# PF3D7_0819100 BRIX domain, putative, Plasmodium falciparum [Q8IB26]

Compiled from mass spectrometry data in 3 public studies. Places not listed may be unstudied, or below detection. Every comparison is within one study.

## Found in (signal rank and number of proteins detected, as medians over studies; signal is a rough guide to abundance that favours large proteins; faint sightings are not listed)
- cultured cells [no. 1400 of 3500 (1 study)]
- gametocytes [no. 2200 of 4300 (1 study)]
- asexual blood stage (Plasmodium falciparum with Homo sapiens) [no. 3900 of 5900 (1 study)]

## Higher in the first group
- Plasmodium falciparum parasites in cultured human red blood cells, whole cell lysate | GID2 knockout vs wild type | 2.1x (n=5)